**Rattus norvegicus Taf3 – ATP synthase F(1) complex subunit gamma, mitochondrial**

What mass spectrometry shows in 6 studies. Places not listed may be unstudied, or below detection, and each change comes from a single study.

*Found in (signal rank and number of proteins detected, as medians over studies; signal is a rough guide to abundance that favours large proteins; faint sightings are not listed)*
- INS-1E cells: no. 230 of 10000 (1 study)
- liver microtissues: no. 140 of 880 (1 study)
- bone marrow mesenchymal stromal cells: no. 660 of 7300 (1 study)
- R28 cells: no. 2400 of 4200 (1 study)

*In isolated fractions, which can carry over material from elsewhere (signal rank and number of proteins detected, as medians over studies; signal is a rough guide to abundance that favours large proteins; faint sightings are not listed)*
- INS-1E cells, membranes: no. 53 of 9300 (1 study)
- spleen, extracellular matrix extract: no. 110 of 480 (1 study)
- INS-1E cells, nucleus: no. 600 of 9300 (1 study)
- L6 myoblasts, membranes: no. 580 of 6200 (1 study)

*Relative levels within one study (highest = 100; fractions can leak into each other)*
- fractions of INS-1E cells: membranes 100, whole 34, nucleus 19, cytoplasm 1

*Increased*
- membrane-enriched fraction of rat L6 myoblast cell line differentiated into myotubes; 7-day myotubes vs undifferentiated myoblasts: 1.4x (n=3)

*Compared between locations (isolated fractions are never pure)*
- Rattus norvegicus INS-1E cells; membrane fraction vs total lysate: 2.5x higher (n=3)
- Rattus norvegicus INS-1E cells; nucleus vs total lysate: 1.7x lower (n=3)